VEGFC Vascular endothelial growth factor C, Homo sapiens

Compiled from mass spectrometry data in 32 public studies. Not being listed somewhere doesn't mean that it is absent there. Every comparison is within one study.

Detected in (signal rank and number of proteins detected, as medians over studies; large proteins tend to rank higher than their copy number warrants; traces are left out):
- blood platelets | rank 1900 of 3700 (2 studies, 1000 to 2800)
- foreskin fibroblasts | rank 2500 of 4800 (1 study)
- mesenchymal stem cells | rank 3300 of 6800 (1 study)
- peripheral blood mononuclear cells | rank 3800 of 6300 (1 study)
- fibroblasts (Homo sapiens with Murine respirovirus) | rank 4600 of 7300 (1 study)
- fibroblasts | rank 4600 of 7300 (1 study)

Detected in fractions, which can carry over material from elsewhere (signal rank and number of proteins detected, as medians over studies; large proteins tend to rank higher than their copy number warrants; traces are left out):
- HS-5 cells, culture medium | rank 140 of 1900 (1 study)
- ASC52telo cells, extracellular vesicles | rank 250 of 3700 (1 study)
- WI-26 fibroblasts, culture medium | rank 200 of 2000 (1 study)
- MDA-MB-231 cells, culture medium | rank 300 of 3000 (1 study)
- bone marrow mesenchymal stromal cells, culture medium | rank 270 of 1900 (1 study)
- pancreatic stellate cells, culture medium | rank 220 of 1100 (1 study)
- MIA PaCa-2 cells, culture medium | rank 350 of 2600 (2 studies, 230 to 480)
- stem cells from human exfoliated deciduous teeth, culture medium | rank 320 of 2100 (1 study)
- glioblastoma cells, culture medium | rank 350 of 2400 (1 study)
- cancer-associated fibroblasts, culture medium | rank 480 of 4100 (1 study)
- platelets, secretome | rank 340 of 1900 (1 study)
- fibroblasts, culture medium | rank 290 of 1300 (1 study)
- keratinocytes, culture medium | rank 340 of 1600 (1 study)
- dental pulp stem cells, culture medium | rank 400 of 2300 (1 study)
- mesenchymal stem cells, culture medium | rank 260 of 950 (1 study)
- lung cancer cell lines, culture medium | rank 820 of 4100 (1 study)
- HBEC34-KT cells, culture medium | rank 990 of 5000 (1 study)
- pancreatic cancer cell lines, culture medium | rank 1100 of 4100 (1 study)

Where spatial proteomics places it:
- nucleus (UniProt gives secreted) | NCI-H2009 cells

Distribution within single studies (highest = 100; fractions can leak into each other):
- cancer-associated fibroblasts culture medium 100, lung cancer cell lines culture medium 49, pancreatic cancer cell lines culture medium 34, colorectal cancer cell lines culture medium 27

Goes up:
- human gingival fibroblasts cultured in vitro | HSV-1 infection 36 h vs 0 h | 2.1x (n=3)
- human gingival fibroblasts cultured in vitro | HSV-1 infection 48 h vs 0 h | 2.6x (n=3)
- human gingival fibroblasts cultured in vitro | HSV-1 infection 72 h vs 0 h | 2.4x (n=3)
- human HFFF-TERT fibroblasts | MG132 (from 2 h after infection) vs no MG132, in vaccinia virus infection at 12 h | 1.6x (n=3)
- human HT-1080 fibrosarcoma cells | elesclomol with CuCl2 vs vehicle (DMSO) | 1.5x (n=3)
- human HT-1080 fibrosarcoma cells | RSL3 vs vehicle (DMSO) | 1.7x (n=3)
- human hTERT-RPE-1 cells synchronised with palbociclib | 6 h (S phase) vs 0 h after release from palbociclib arrest | 1.6x (n=2)
- conditioned medium of immortalized Duchenne muscular dystrophy human myotubes | TGFb1 (20 ng/ml, 5 h) vs untreated, both with control siRNA | 6x (n=3)
- conditioned medium of immortalized Duchenne muscular dystrophy human myotubes | TGFb1 (20 ng/ml, 5 h) vs untreated, both with SETDB1 knockdown | 7.8x (n=3)
- conditioned medium of human pancreatic stellate cells | PDGFB vs DMSO | 2.1x (n=3)
- conditioned medium of placenta-derived mesenchymal stromal cells from human donors | IL-1β priming vs unprimed | 2x (n=3)

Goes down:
- conditioned medium of human adipocytes differentiated in culture from adipose-derived stem cells | HSL siRNA knockdown vs control GFP siRNA | 2.2x (n=8)
- concentrated conditioned medium of human bone marrow-derived multipotent stromal cells cultured in serum-free medium | CHIR99021 vs untreated | 1.6x (n=4)
- concentrated conditioned medium of human bone marrow-derived multipotent stromal cells cultured in serum-free medium | CHIR99021 plus IFN-gamma vs IFN-gamma alone | 2x (n=4)
- proliferative early-passage human IMR90 lung fibroblasts | DMAG-17 (3 days) vs untreated | 2.6x (n=3)
- proliferative early-passage human IMR90 lung fibroblasts | serum starvation (0.01% FBS, 1 day) vs complete medium | 2.1x (n=3)
- serum-free culture medium of human MDA-MB-231 breast cancer cells | palbociclib (7 days) vs DMSO | 1.3x (n=3)
- conditioned medium of human pancreatic stellate cells | crenolanib vs PDGFB | 2.9x (n=3)
- human SH-SY5Y neuroblastoma cells | differentiation for 10 days vs undifferentiated, wild type | 5.3x (n=3)

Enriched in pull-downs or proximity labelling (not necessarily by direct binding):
- human cerebrospinal fluid peptides in the flow-through of mixed-mode anion exchange glycopeptide enrichment | nanoparticle set A enrichment vs no nanoparticles | quantified only in Nanoparticle A (n=2)
- human cerebrospinal fluid peptides in the flow-through of mixed-mode anion exchange glycopeptide enrichment | nanoparticle set B enrichment vs no nanoparticles | quantified only in Nanoparticle B (n=2)

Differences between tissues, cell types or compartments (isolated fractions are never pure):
- Homo sapiens culture medium | CAF secretome vs colorectal cancer cell secretome | 3.5x higher (n=9)